== Rhodocoxin reductase (RHTO_06480), Rhodotorula toruloides ==

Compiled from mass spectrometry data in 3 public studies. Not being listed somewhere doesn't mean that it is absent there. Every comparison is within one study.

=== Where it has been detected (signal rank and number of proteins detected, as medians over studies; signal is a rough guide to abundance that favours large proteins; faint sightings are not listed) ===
cultured cells	rank 820 of 2800 (3 studies, 520 to 1100)

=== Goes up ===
xylose vs glucose as sole carbon source — Rhodotorula toruloides CBS 14 cells grown in batch bioreactor cultures under nitrogen limitation — 1.8× (n=3)
120 h stationary phase vs 48 h exponential phase — Rhodotorula toruloides cells grown on xylose in batch bioreactors — 2.4× (n=3)
168 h late stationary phase vs 48 h exponential phase — Rhodotorula toruloides cells grown on xylose in batch bioreactors — 2.6× (n=3)
light irradiation vs reference conditions, both at 120 h — Rhodotorula toruloides cells grown on xylose in batch bioreactors — 1.6× (n=3)
adapted strain with 20 mmol/L H2O2 (171 h) vs parental strain without H2O2 (168 h), both in late stationary phase — Rhodotorula toruloides cells grown on xylose in batch bioreactors — 1.8× (n=3)